**Rattus norvegicus Nufip2 (Nuclear FMR1 interacting protein 2) [D3ZC82]**

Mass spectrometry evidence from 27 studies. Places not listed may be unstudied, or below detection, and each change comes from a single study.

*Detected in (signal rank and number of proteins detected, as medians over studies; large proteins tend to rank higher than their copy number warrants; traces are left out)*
- INS-1 cells; #850 of 5000 (1 study)
- heart primordium; #1000 of 7200 (1 study)
- primitive heart tube; #1200 of 7100 (1 study)
- INS-1E cells; #1600 of 10000 (1 study)
- RCS cells; #1500 of 3400 (1 study)
- astrocytes; #1700 of 3700 (1 study)
- heart; #2400 of 6400 (3 studies, 1300 to 3400)
- NR8383 cells; #2300 of 6000 (1 study)
- PC12 cells; #2000 of 3600 (1 study)
- cardiac fibroblasts; #1800 of 2800 (1 study)
- neurointermediate lobe of pituitary; #2900 of 7000 (1 study)
- cultured neuronal cells; #2800 of 6300 (1 study)
- cardiomyocytes; #1900 of 3000 (1 study)
- bone marrow mesenchymal stromal cells; #3000 of 7300 (1 study)
- hippocampus; #3200 of 7300 (2 studies, 3100 to 3300)
- liver; #3000 of 5900 (2 studies, 2800 to 3200)
- atrial cardiomyocytes; #2700 of 4400 (1 study)
- Sertoli cells; #2800 of 4400 (1 study)
- cortical neurons; #2900 of 4700 (1 study)
- glomerulus; #3400 of 6200 (1 study)
- frontal cortex; #3600 of 6700 (1 study)
- medial amygdala; #3100 of 4500 (1 study)
- right ventricle; #3600 of 5300 (1 study)
- kidney tubules; #3800 of 5900 (1 study)
- left atrium; #3700 of 5600 (1 study)
- left ventricle; #3700 of 5400 (1 study)
- right atrium; #3900 of 5700 (1 study)
- kidney; #4500 of 7600 (2 studies, 4100 to 5000)

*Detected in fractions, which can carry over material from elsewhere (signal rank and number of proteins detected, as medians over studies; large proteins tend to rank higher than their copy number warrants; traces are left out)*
- INS-1E cells, membranes; #940 of 9300 (1 study)
- INS-1E cells, nucleus; #1300 of 9300 (1 study)

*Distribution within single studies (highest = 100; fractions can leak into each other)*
- fractions of INS-1E cells: nucleus 100, membranes 95, whole 52, cytoplasm 23

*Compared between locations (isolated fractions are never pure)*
- femoral bone tissue of rats | defect callus with scaffold vs contralateral bone, diabetic rats, 21 days | 1.5-fold higher (n=4)
- Rattus norvegicus INS-1E cells | cytoplasm vs total lysate | 3-fold lower (n=3)
- Rattus norvegicus INS-1E cells | nucleus vs total lysate | 1.7-fold higher (n=3)

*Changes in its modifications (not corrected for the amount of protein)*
- S112 phosphorylation (D3ZC82): differentiated rat L6 myotubes | hyperosmotic stress vs untreated | 2.4-fold higher (n=3)